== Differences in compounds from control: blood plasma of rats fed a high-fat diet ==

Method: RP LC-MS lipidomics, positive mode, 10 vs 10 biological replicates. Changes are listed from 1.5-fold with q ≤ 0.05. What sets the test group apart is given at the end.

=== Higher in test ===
- TG 40:1 [17x, 10/10 agree]
- TG 46:3 [5.1x, 10/10 agree]
- TG 8:0_18:1_18:2 [5x, 10/10 agree]
- TG 12:0_15:0_18:3 [4.9x, 10/10 agree]
- TG 42:1 [4.6x, 10/10 agree]
- TG 18:1_18:2_18:2;O [4.1x, 10/10 agree]
- TG 16:0_18:2_18:2;O [4.1x, 10/10 agree]
- TG 10:0_18:0_18:2 [4.1x, 10/10 agree]
- TG 18:1_18:2_18:1;O [4x, 10/10 agree]
- TG 42:2 [3.9x, 10/10 agree]
- DG 34:1 [3.8x, 10/10 agree]
- TG 44:1 [3.8x, 10/10 agree]
- DG 18:0_18:1 [3.7x, 10/10 agree]
- DG 32:1 [3.7x, 10/10 agree]
- DG 16:0_18:0 [3.4x, 10/10 agree]
- TG 16:0_18:1_18:2;O2 [3.3x, 9/10 agree]
- TG 42:0 [3.3x, 10/10 agree]
- TG 46:1 [3.3x, 10/10 agree]
- TG 18:1_18:1_18:3;O2 [3.1x, 9/10 agree]
- DG 36:1 [3.1x, 10/10 agree]
- TG 46:2 [3x, 10/10 agree]
- TG 44:2 [2.8x, 10/10 agree]
- TG 14:0_14:0_16:0 [2.7x, 10/10 agree]
- TG 16:0_18:2_18:3;O [2.7x, 10/10 agree]
- TG 53:1 [2.6x, 10/10 agree]
- TG 51:1 [2.4x, 10/10 agree]
- TG 48:2 [2.4x, 10/10 agree]
- TG 40:0 [2.4x, 10/10 agree]
- TG 53:2 [2.4x, 10/10 agree]
- TG 48:1 [2.4x, 10/10 agree]
- DG 16:0_18:2 [2.4x, 10/10 agree]
- TG 48:3 [2.4x, 10/10 agree]
- PE 18:0_18:1 [2.3x, 10/10 agree]
- TG 55:2 [2.3x, 10/10 agree]
- TG 48:4 [2.3x, 10/10 agree]
- DG 34:0 [2.2x, 10/10 agree]
- TG 62:2 [2.2x, 9/10 agree]
- TG 18:0_19:0_18:1 [2.2x, 10/10 agree]
- DG 34:2 [2.2x, 10/10 agree]
- TG 49:3 [2.2x, 10/10 agree]
- TG 56:2 [2.1x, 10/10 agree]
- TG 55:3 [2.1x, 10/10 agree]
- TG 43:2;O [2.1x, 10/10 agree]
- DG 36:2 [2.1x, 10/10 agree]
- TG 54:1 [2.1x, 10/10 agree]
- TG 51:2 [2x, 10/10 agree]
- TG 49:1 [2x, 10/10 agree]
- TG 60:2 [2x, 10/10 agree]
- TG 19:0_18:1_18:1 [1.9x, 10/10 agree]
- TG 52:1 [1.9x, 10/10 agree]
- TG 8:0_10:0_18:2 [1.9x, 10/10 agree]
- TG 18:0_18:1_26:1 [1.9x, 10/10 agree]
- TG 56:1 [1.9x, 10/10 agree]
- TG 50:3 [1.9x, 10/10 agree]
- TG 64:4 [1.9x, 10/10 agree]
- TG 49:2 [1.9x, 10/10 agree]
- TG 21:0_18:1_18:2 [1.9x, 10/10 agree]
- TG 60:4 [1.9x, 10/10 agree]
- TG 54:2 [1.9x, 10/10 agree]
- TG 18:2_18:2_18:2;O [1.9x, 9/10 agree]
- TG 58:2 [1.8x, 10/10 agree]
- TG 18:1_18:1_24:1 [1.8x, 10/10 agree]
- TG 47:3 [1.8x, 10/10 agree]
- PC 35:3 [1.8x, 10/10 agree]
- TG 53:3 [1.8x, 10/10 agree]
- TG 62:4 [1.8x, 10/10 agree]
- TG 53:4 [1.8x, 10/10 agree]
- TG 46:0 [1.8x, 10/10 agree]
- TG 62:3 [1.8x, 10/10 agree]
- PE 18:0_18:2 [1.8x, 10/10 agree]
- TG 58:1 [1.7x, 9/10 agree]
- TG 16:0_18:0_18:0 [1.7x, 10/10 agree]
- Cer 18:0;O2/24:0 [1.7x, 10/10 agree]
- TG 55:1 [1.7x, 10/10 agree]
- TG 47:1 [1.7x, 10/10 agree]
- TG 58:3 [1.7x, 10/10 agree]
- TG 60:3 [1.7x, 10/10 agree]
- TG 56:3 [1.7x, 10/10 agree]
- TG 53:5 [1.7x, 10/10 agree]
- TG 59:2 [1.7x, 10/10 agree]
- TG 62:1 [1.7x, 8/10 agree]
- TG 25:0_18:1_18:2 [1.6x, 9/10 agree]
- TG 57:2 [1.6x, 9/10 agree]
- TG 16:0_18:2_30:1 [1.6x, 10/10 agree]
- TG 51:3 [1.6x, 10/10 agree]
- TG 60:1 [1.6x, 9/10 agree]
- TG 64:2 [1.6x, 10/10 agree]
- PC 16:0_16:1 [1.6x, 10/10 agree]
- DG 18:1_18:2 [1.6x, 9/10 agree]
- TG 16:0_18:1_26:0 [1.6x, 8/10 agree]
- TG 58:0 [1.6x, 9/10 agree]
- TG 50:4 [1.6x, 10/10 agree]
- Cer 42:0;O3 [1.6x, 10/10 agree]
- TG 57:1 [1.6x, 9/10 agree]
- PC 16:0_14:0 [1.5x, 10/10 agree]
- LPE 18:1 [1.5x, 9/10 agree]
- TG 50:5 [1.5x, 10/10 agree]
- TG 18:0_18:0_18:1 [1.5x, 10/10 agree]
- TG 47:2 [1.5x, 10/10 agree]
- Cer 18:0;O2/23:0 [1.5x, 10/10 agree]
- PC 31:0 [1.5x, 10/10 agree]
- TG 50:1 [1.5x, 10/10 agree]

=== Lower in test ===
- TG 58:12 [5.3x, 9/9 agree]
- TG 54:9 [5.3x, 10/10 agree]
- TG 62:15 [5.2x, 3/3 agree]
- CE 18:0 [4.8x, 10/10 agree]
- TG 16:0_18:5_22:6 [4.5x, 9/9 agree]
- TG 56:10 [3.9x, 10/10 agree]
- TG 18:2_20:5_20:5 [3.6x, 10/10 agree]
- TG 18:2_20:5_22:6 [3.6x, 10/10 agree]
- TG 62:14 [3.5x, 10/10 agree]
- TG 18:2_20:4_20:5 [3.5x, 10/10 agree]
- TG 16:0_20:4_22:6 [3.4x, 10/10 agree]
- TG 16:0_22:6_22:6 [3.3x, 10/10 agree]
- TG 18:2_18:3_22:6 [3.3x, 10/10 agree]
- TG 20:4_20:4_20:4 [3.2x, 10/10 agree]
- TG 18:1_20:4_22:6 [3.1x, 10/10 agree]
- TG 18:2_22:5_22:6 [3.1x, 10/10 agree]
- TG 58:10 [3x, 10/10 agree]
- TG 56:9 [2.8x, 10/10 agree]
- TG 18:1_22:6_22:6 [2.8x, 10/10 agree]
- TG 60:11 [2.6x, 10/10 agree]
- TG 18:2_16:3_18:3 [2.5x, 10/10 agree]
- TG 18:1_22:5_22:6 [2.5x, 10/10 agree]
- TG 18:2_20:4_20:4 [2.5x, 9/10 agree]
- TG 18:1_20:3_22:6 [2.4x, 10/10 agree]
- TG 54:8 [2.3x, 10/10 agree]
- TG 15:0_18:2_22:6 [2.3x, 10/10 agree]
- TG 18:1_18:2_22:6 [2.3x, 10/10 agree]
- TG 58:9 [2.2x, 10/10 agree]
- TG 56:8 [2.1x, 10/10 agree]
- CAR 18:2 [2.1x, 10/10 agree]
- TG O-18:1_18:0_18:1 [2x, 9/10 agree]
- TG 16:0_22:4_22:5 [2x, 10/10 agree]
- TG 14:0_18:2_20:5 [2x, 10/10 agree]
- LPC 22:5 [2x, 9/10 agree]
- TG 16:1_18:2_20:5 [2x, 10/10 agree]
- DG 38:6 [1.9x, 10/10 agree]
- TG O-19:1_18:0_18:0 [1.9x, 8/9 agree]
- CAR 16:0 [1.9x, 10/10 agree]
- TG 16:0_16:0_22:6 [1.9x, 10/10 agree]
- TG 58:8 [1.8x, 10/10 agree]
- TG 52:6 [1.8x, 10/10 agree]
- PC 38:7 [1.8x, 9/10 agree]
- LPC 22:4 [1.8x, 9/10 agree]
- TG O-18:0_16:0_18:1 [1.7x, 9/10 agree]
- TG 54:6 [1.7x, 10/10 agree]
- TG 18:0_20:4_22:4 [1.7x, 10/10 agree]
- PC P-38:6 or PC O-38:7 [1.7x, 10/10 agree]
- PC 40:4 [1.7x, 8/10 agree]
- LPC P-18:0 or LPC O-18:1 [1.6x, 10/10 agree]
- TG 17:0_18:2_22:6 [1.6x, 9/10 agree]
- LPC P-16:0 or LPC O-16:1 [1.6x, 10/10 agree]
- LPC 20:3/0:0 [1.6x, 10/10 agree]
- PC 37:3 [1.6x, 9/10 agree]
- TG O-18:0_16:0_18:0 [1.6x, 9/10 agree]
- TG 56:7 [1.6x, 10/10 agree]
- CAR 18:1 [1.6x, 10/10 agree]
- PC 42:6 [1.6x, 9/10 agree]
- TG 16:0_18:2_22:4 [1.6x, 10/10 agree]
- SM 40:0;2O [1.6x, 10/10 agree]
- CE 16:1 [1.6x, 9/10 agree]
- PC 42:4 [1.5x, 10/10 agree]
- CE 18:1 [1.5x, 9/10 agree]
- PE 22:6_16:0 [1.5x, 10/10 agree]
- LPC 22:6 [1.5x, 9/10 agree]
- TG 55:7 [1.5x, 9/10 agree]
- LPC O-16:0 [1.5x, 10/10 agree]

What differed: after meal vs before meal, high-fat diet. Rats maintained on a high-fat diet were sampled by cardiac puncture before or after a single meal. Plasma lipids were compared by positive-mode LC-MS. After eating, plasma contains chylomicrons that carry recently absorbed dietary fat. Their triacylglycerol composition partly mirrors the fat in the meal.

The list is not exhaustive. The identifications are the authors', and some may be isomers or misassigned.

Short triacylglycerols such as TG 40:1 rose most, along with TGs carrying 8:0, 10:0 or 12:0 acyl chains. Oxidized TGs and diacylglycerols also rose. Polyunsaturated TGs carrying 20:4, 20:5 or 22:6 fell by roughly 2- to 5-fold.